# Proteome of Trypanosoma cruzi trypomastigotes kept without extracellular matrix (1 to 251 of 503)

Trypomastigotes are the non-dividing, infective stage of Trypanosoma cruzi, the parasite that causes Chagas disease. Before invading mammalian cells they bind the host extracellular matrix. Here, Y-strain trypomastigotes released from infected LLC-MK2 monkey kidney cells were purified on DEAE-cellulose. They were then incubated for 2 h in culture medium with 2% fetal serum but without a basement-membrane matrix, as the control for matrix-exposed parasites.

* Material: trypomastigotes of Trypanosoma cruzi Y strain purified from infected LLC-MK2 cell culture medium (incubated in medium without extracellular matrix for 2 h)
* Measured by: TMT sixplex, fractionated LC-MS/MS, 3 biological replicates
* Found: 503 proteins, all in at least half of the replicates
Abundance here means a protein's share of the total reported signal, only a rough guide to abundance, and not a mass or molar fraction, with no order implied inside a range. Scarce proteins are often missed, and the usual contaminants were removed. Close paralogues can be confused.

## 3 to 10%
Gene	Protein id	Name
tubulin	TcCLB.506563.40	beta tubulin

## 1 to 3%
Id	Accession	Name
3-phosphate	TcCLB.506943.50	glyceraldehyde 3-phosphate dehydrogenase
a	TcCLB.506925.300	cyclophilin a
beta	TcCLB.509233.180	ATPase beta subunit
disulfide	TcCLB.508209.140	protein disulfide isomerase
factor	TcCLB.508169.20	elongation factor 2
fumarate	TcCLB.510215.10	NADH-dependent fumarate reductase
heavy	TcCLB.509585.10	dynein heavy chain
kDa	TcCLB.511215.119	69 kDa paraflagellar rod protein
phosphate	TcCLB.510101.140	pyruvate phosphate dikinase
phosphoenolpyruvate	TcCLB.507547.90	glycosomal phosphoenolpyruvate carboxykinase
shock	TcCLB.507713.30	heat shock protein 85
TcCLB.508951.20	TcCLB.508951.20	hexokinase
TcCLB.509011.40	TcCLB.509011.40	calreticulin

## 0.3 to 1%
Id	Accession	Description
acetyltransferase	TcCLB.510105.170	dihydrolipoamide acetyltransferase precursor
activator	TcCLB.503841.10	proteasome activator protein pa26
acyl	TcCLB.503575.50	fatty acyl CoA synthetase
aldolase	TcCLB.504163.50	fructose-bisphosphate aldolase
alpha	TcCLB.511531.40	chaperonin alpha subunit
aminotransferase	TcCLB.503841.70	aspartate aminotransferase
anion-selective	TcCLB.509129.10	voltage-dependent anion-selective channel
ATP	TcCLB.506025.50	vacuolar ATP synthase subunit b
ATPase	TcCLB.509777.70	Calcium ATPase SERCA-like
autoantigen	TcCLB.508323.100	I/6 autoantigen
biosynthetic	TcCLB.503811.10	lipophosphoglycan biosynthetic protein
carrier	TcCLB.506211.160	
cell	TcCLB.508277.150	proliferative cell nuclear antigen (PCNA)
central	TcCLB.510955.40	axoneme central apparatus protein
coenzyme	TcCLB.511071.140	2-amino-3-ketobutyrate coenzyme A ligase
controlled	TcCLB.506207.50	translationally controlled tumor protein (TCTP)
cysteine	TcCLB.506563.200	calpain cysteine peptidase
DEAD	TcCLB.510997.50	ATP-dependent DEAD/H RNA helicase (pseudogene)
deaminase	TcCLB.504431.100	guanine deaminase
dehydrogenase	TcCLB.510717.30	2-oxoglutarate dehydrogenase E1 component
depolymerizing	TcCLB.510145.20	cofilin/actin depolymerizing factor
DNA	TcCLB.505989.82	ruvB-like DNA helicase
EF-hand	TcCLB.508323.60	centrin
enzyme	TcCLB.504427.250	ubiquitin-activating enzyme E1
factor-like	TcCLB.504433.10	ADP-ribosylation factor-like protein 3
for	TcCLB.511211.130	receptor for activated C kinase 1
H3	TcCLB.507817.9	histone H3
helical	TcCLB.511421.200	ARM-like helical domain-containing protein
HSP60	TcCLB.507641.290	chaperonin HSP60
hydratase	TcCLB.507257.60	fumarate hydratase
hydrolase	TcCLB.511589.200	S-adenosylhomocysteine hydrolase
initiation	TcCLB.511585.190	eukaryotic initiation factor 4a
isomerase	TcCLB.506529.508	glucose-6-phosphate isomerase
kinase	TcCLB.507993.390	pyruvate kinase 2
MA	TcCLB.511051.70	aminopeptidase
malate	TcCLB.507883.109	mitochondrial malate dehydrogenase
mkt1	TcCLB.506945.70	protein mkt1
mobility	TcCLB.504431.64	high mobility group protein
monophosphate	TcCLB.506519.130	guanosine monophosphate reductase
nuclear	TcCLB.509455.80	GTP-binding nuclear protein rtb2
oligopeptidase	TcCLB.506411.10	thimet oligopeptidase
peroxidase	TcCLB.505983.9	tryparedoxin peroxidase
phosphatase	TcCLB.506925.150	protein phosphatase
phosphorylase	TcCLB.508989.9	nucleoside phosphorylase
polypeptide	TcCLB.511693.90	electron-transfer-flavoprotein
processing	TcCLB.511181.50	mitochondrial processing peptidase
protease	TcCLB.510311.70	26S protease regulatory subunit
protein	TcCLB.508837.80	hypothetical protein
pyrophosphorylase	TcCLB.503589.10	GDP-mannose pyrophosphorylase
regulatory	TcCLB.506859.20	proteasome regulatory ATPase subunit 5
response	TcCLB.509455.130	cAMP response protein
ribosomal	TcCLB.503833.40	40S ribosomal protein S2
RNA	TcCLB.510089.110	mitochondrial RNA binding complex 1 subunit
rod	TcCLB.506755.20	paraflagellar rod component
segregation	TcCLB.506525.10	nuclear segregation protein
superoxide	TcCLB.511715.10	iron superoxide dismutase
synthase	TcCLB.511071.50	3-hydroxy-3-methylglutaryl-CoA synthase
synthetase	TcCLB.511181.80	threonyl-tRNA synthetase
synthetase-like	TcCLB.509067.70	pyrroline-5-carboxylate synthetase-like protein
targeting	TcCLB.508719.70	flagellum targeting protein kharon1
TcCLB.503671.39	TcCLB.503671.39	dynamin
TcCLB.504427.260	TcCLB.504427.260	kinesin
TcCLB.505989.110	TcCLB.505989.110	amidinotransferase
TcCLB.507483.39	TcCLB.507483.39	calmodulin (CALA2)
TcCLB.507483.4	TcCLB.507483.4	polyubiquitin (pseudogene)
TcCLB.509499.14	TcCLB.509499.14	peroxidoxin
TcCLB.510127.79	TcCLB.510127.79	actin
TcCLB.510227.29	TcCLB.510227.29	thioredoxin
TcCLB.511729.9	TcCLB.511729.9	calmodulin
TCP20	TcCLB.509583.10	chaperonin TCP20
thiolase	TcCLB.510507.20	3-ketoacyl-CoA thiolase
uridylyltransferase	TcCLB.506359.60	UTP-glucose-1-phosphate uridylyltransferase 2
V	TcCLB.510163.60	trans-sialidase

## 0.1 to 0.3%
Id	Accession	Description
1-dehydrogenase	TcCLB.506953.49	glucose-6-phosphate 1-dehydrogenase
24-c-methyltransferase	TcCLB.505683.10	sterol 24-c-methyltransferase
3-dehydrogenase	TcCLB.507923.10	L-threonine 3-dehydrogenase
3-methyltransferase	TcCLB.506147.60	3-demethylubiquinone-9 3-methyltransferase
4-epimerase	TcCLB.506811.190	UDP-galactose 4-epimerase (GalE)
6-phosphate	TcCLB.508831.120	glucosamine 6-phosphate n-acetyltransferase
acidic	TcCLB.505977.26	60S acidic ribosomal protein P2
activated	TcCLB.510123.20	mitogen activated protein kinase
adapter	TcCLB.511751.200	epsilon-adaptin
alpha-mannosidase	TcCLB.506407.10	lysosomal alpha-mannosidase precursor
antigen	TcCLB.506659.10	immunodominant antigen
arm	TcCLB.508647.210	dynein arm light chain
assembly	TcCLB.505983.20	nucleosome assembly protein-like protein
axonemal	TcCLB.511065.10	STOP axonemal protein
B	TcCLB.511557.10	oligopeptidase B
b5-like	TcCLB.506753.110	cytochrome b5-like protein
binding	TcCLB.511145.70	centromere/microtubule binding protein cbf5
biosynthesis	TcCLB.510285.60	ubiquinone biosynthesis methyltransferase
branched	TcCLB.510351.90	dihydrolipoamide branched chain transacylase
c	TcCLB.506529.360	cytochrome c oxidase subunit IV
carboxylase	TcCLB.510599.14	acetyl-CoA carboxylase (pseudogene)
carboxypeptidase	TcCLB.508671.20	serine carboxypeptidase (CBP1)
chain	TcCLB.510105.240	short chain 3-hydroxyacyl-CoA dehydrogenase
chaperone	TcCLB.511043.30	DnaJ chaperone protein
Clp	TcCLB.509125.20	ATP-dependent Clp protease subunit
containing	TcCLB.506945.20	PAS-domain containing phosphoglycerate kinase
deacetylase-like	TcCLB.506341.10	N-acetylglucosamine-6-phosphate deacetylase-like protein
decarboxylase	TcCLB.505965.50	phosphonopyruvate decarboxylase
delta	TcCLB.511217.140	coatomer delta subunit
dioxygenase	TcCLB.507873.60	
domain	TcCLB.506945.30	CAS/CSE/importin domain protein
domain-containing	TcCLB.506891.10	Metal-binding domain-containing protein
dynein	TcCLB.504153.90	Cytoplasmic dynein 2 heavy chain (DYNC2H1)
elongation	TcCLB.511115.40	transcription elongation factor s-II
enzyme-like	TcCLB.509591.10	ubiquitin-conjugating enzyme-like protein
epsilon	TcCLB.506221.50	coatomer epsilon subunit
excision	TcCLB.511731.10	UV excision repair RAD23-like protein
family	TcCLB.509979.60	sec1 family transport protein
finger	TcCLB.507639.10	poly-zinc finger protein 2
fold	TcCLB.511309.30	hydrolase
gamma	TcCLB.511211.20	coatomer gamma subunit
glutamine-rich	TcCLB.511737.10	small glutamine-rich tetratricopeptide repeat protein
glycoprotein	TcCLB.503571.10	flagellum-adhesion glycoprotein
GrpE	TcCLB.507929.20	co-chaperone GrpE
GTP-binding	TcCLB.506289.80	small GTP-binding protein Rab32
H2B	TcCLB.506779.150	histone H2B variant
H4	TcCLB.507941.150	histone H4
helicase	TcCLB.511139.40	RNA helicase
hot	TcCLB.506113.60	retrotransposon hot spot (RHS) protein
I	TcCLB.508717.60	trans-sialidase
II	TcCLB.510403.30	trans-sialidase
interacting	TcCLB.510181.50	nucleoporin interacting component (NUP93)
intermediate	TcCLB.507669.70	dynein intermediate chain
iron-sulfur	TcCLB.510759.120	rieske iron-sulfur protein
kinesin	TcCLB.509589.30	MCAK-like kinesin
leucyl	TcCLB.510515.60	cytosolic leucyl aminopeptidase
light	TcCLB.506925.104	dynein light chain
lyase	TcCLB.503855.30	adenylosuccinate lyase
membrane	TcCLB.507811.60	vesicle-associated membrane protein
MF	TcCLB.504153.140	aminopeptidase
MG	TcCLB.506211.200	aminopeptidase
motive	TcCLB.510769.120	calcium motive p-type ATPase
motor	TcCLB.506211.114	C-terminal motor kinesin
mutase	TcCLB.508569.80	phosphoacetylglucosamine mutase
oligo_U	TcCLB.507927.20	mitochondrial oligo_U binding protein TBRGG1
or	TcCLB.511217.200	tyrosyl or methionyl-tRNA synthetase
oxidase	TcCLB.506411.30	proline oxidase
P1	TcCLB.503991.20	aminopeptidase P1
peptidase	TcCLB.506925.440	nucleoporin (pseudogene)
peptide	TcCLB.506127.110	eukaryotic peptide chain release factor subunit 1
phospholipase	TcCLB.504149.160	phosphoinositide-specific phospholipase C
phosphosphingolipid	TcCLB.509777.130	inositol phosphosphingolipid phospholipase C-Like
polyadenylation	TcCLB.399033.19	kinetoplast polyadenylation/uridylation factor 1
polymerase	TcCLB.509011.20	RNA polymerase IIA largest subunit
potein	TcCLB.503829.80	hypothetical potein
prenyl	TcCLB.510431.40	CAAX prenyl protease 1
prime	TcCLB.507105.10	beta prime cop protein
protein-2	TcCLB.506413.89	trans-sialidase
protein-like	TcCLB.407477.10	thiolase protein-like protein
proton	TcCLB.510773.20	vacuolar-type proton translocating pyrophosphatase 1 (PPase1)
pyrophosphate	TcCLB.508323.9	farnesyl pyrophosphate synthase
pyrophosphokinase	TcCLB.507809.30	ribose-phosphate pyrophosphokinase
racemase	TcCLB.509767.90	alanine racemase
radial	TcCLB.504089.50	flagellar radial spoke component
recognition	TcCLB.503789.40	signal recognition particle (pseudogene)
reductase	TcCLB.506933.20	ribonucleoside-diphosphate reductase large chain
reductase-thymidylate	TcCLB.509153.90	dihydrofolate reductase-thymidylate synthase
release	TcCLB.508041.60	eukaryotic release factor 3
repeat	TcCLB.508777.40	leucine-rich repeat protein
reticulum	TcCLB.508837.189	endoplasmic reticulum oxidoreductin
RNA-binding	TcCLB.506755.260	mitochondrial RNA-binding protein 2
specific	TcCLB.508277.100	cAMP specific phosphodiesterase
splicing	TcCLB.503577.20	U2 splicing auxiliary factor
TcCLB.455171.9	TcCLB.455171.9	trans-sialidase
TcCLB.503477.20	TcCLB.503477.20	transaldolase
TcCLB.503865.50	TcCLB.503865.50	ankyrin
TcCLB.503881.10	TcCLB.503881.10	kynureninase
TcCLB.506211.250	TcCLB.506211.250	fibrillarin
TcCLB.506413.80	TcCLB.506413.80	cyclophilin
TcCLB.506503.90	TcCLB.506503.90	kinesin
TcCLB.506673.60	TcCLB.506673.60	beta-adaptin 3
TcCLB.506699.34	TcCLB.506699.34	6-phospho-1-fructokinase (pseudogene)
TcCLB.506797.70	TcCLB.506797.70	lysophospholipase
TcCLB.506859.90	TcCLB.506859.90	prefoldin
TcCLB.506925.480	TcCLB.506925.480	ribokinase
TcCLB.506925.70	TcCLB.506925.70	epsin
TcCLB.507521.70	TcCLB.507521.70	cyclophilin
TcCLB.508165.430	TcCLB.508165.430	trans-sialidase
TcCLB.508387.130	TcCLB.508387.130	
TcCLB.508837.120	TcCLB.508837.120	prohibitin
TcCLB.509167.180	TcCLB.509167.180	kinesin
TcCLB.509737.9	TcCLB.509737.9	trans-sialidase
TcCLB.509965.380	TcCLB.509965.380	dTDP-glucose 4
TcCLB.509967.70	TcCLB.509967.70	katanin
TcCLB.510141.10	TcCLB.510141.10	thymine-7-hydroxylase
TcCLB.510533.40	TcCLB.510533.40	Mu-adaptin 1
TcCLB.510769.130	TcCLB.510769.130	kinesin
TcCLB.511067.30	TcCLB.511067.30	transketolase
TcCLB.511307.10	TcCLB.511307.10	kinesin
TcCLB.511469.70	TcCLB.511469.70	prohibitin
TcCLB.511577.50	TcCLB.511577.50	endo-beta-N-acetylglucosaminidase
TcCLB.511911.130	TcCLB.511911.130	phosphoglucomutase
topoisomerase	TcCLB.509203.70	DNA topoisomerase II
transamidase	TcCLB.510877.180	GPI transamidase
transcription	TcCLB.508727.9	CCR4-NOT transcription complex subunit 10
transfer	TcCLB.506401.220	electron transfer flavoprotein-ubiquinone oxidoreductase
transferase	TcCLB.506525.80	N-myristoyl transferase
translation	TcCLB.508989.90	Eukaryotic translation initiation factor 4 gamma type 5
transport	TcCLB.506211.40	intraflagellar transport protein component
transporter	TcCLB.504867.20	ABC transporter
ubiquitin	TcCLB.507809.70	small ubiquitin protein
vault	TcCLB.510353.10	major vault protein
XNRA	TcCLB.507817.80	5'-3' exonuclease XNRA
zinc	TcCLB.506223.80	ATP-dependent zinc metallopeptidase

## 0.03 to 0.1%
Id	Protein id	Protein
4-dehydrogenase	TcCLB.437545.10	3-oxo-5-alpha-steroid 4-dehydrogenase
ATPase-like	TcCLB.509831.20	vesicular-fusion ATPase-like protein
beta-1	TcCLB.507603.40	proteasome beta-1 subunit
beta-synthase	TcCLB.508241.140	cystathionine beta-synthase
coat	TcCLB.504029.40	COPII coat assembly protein sec16
dehydratase	TcCLB.506825.70	serine-threonine dehydratase
F	TcCLB.506213.50	prostaglandin F synthase (pseudogene)
fusion	TcCLB.509965.250	ubiquitin fusion degradation protein 2
H	TcCLB.506649.20	P-type H+-ATPase
N-ethylmaleimide	TcCLB.506363.150	soluble N-ethylmaleimide sensitive factor (NSF) attachment protein
P	TcCLB.510751.4	aminopeptidase P
P-type	TcCLB.506941.60	phospholipid-translocating P-type ATPase (flippase)
peroxidase-like	TcCLB.503899.130	glutathione peroxidase-like protein
phosphoribosyltransferase	TcCLB.506457.40	hypoxanthine-guanine phosphoribosyltransferase
polymerase-associated	TcCLB.510719.250	RNA polymerase-associated protein CDC73
subunit	TcCLB.504163.110	N-acetyltransferase subunit Nat1
TcCLB.506525.40	TcCLB.506525.40	syntaxin 5
TcCLB.506649.70	TcCLB.506649.70	fructose-1
TcCLB.506963.90	TcCLB.506963.90	calmodulin
TcCLB.507047.120	TcCLB.507047.120	myo-inositol-1(or 4)-monophosphatase 1
TcCLB.508265.10	TcCLB.508265.10	glutathione-S-transferase/glutaredoxin
TcCLB.510105.50	TcCLB.510105.50	fibrillarin
TcCLB.510515.100	TcCLB.510515.100	coronin
TcCLB.510613.20	TcCLB.510613.20	kinesin
TcCLB.510753.9	TcCLB.510753.9	helicase
TcCLB.510853.30	TcCLB.510853.30	trans-sialidase (pseudogene)
TcCLB.511439.100	TcCLB.511439.100	p-nitrophenylphosphatase
TcCLB.511805.20	TcCLB.511805.20	Trichohyalin
triphosphatase	TcCLB.509151.130	deoxyuridine triphosphatase
ubiquitin-activating	TcCLB.505843.40	E1-like ubiquitin-activating enzyme

The top of the list combines cytoskeletal and flagellar components (tubulin, dynein heavy chain, paraflagellar rod proteins, kharon1) with energy-metabolism enzymes. Among the latter are glycosomal enzymes typical of kinetoplastids: pyruvate phosphate dikinase, phosphoenolpyruvate carboxykinase, NADH-dependent fumarate reductase and hexokinase. Identifications were made only against T. cruzi sequences, so any host-cell or serum proteins carried over from culture would not appear.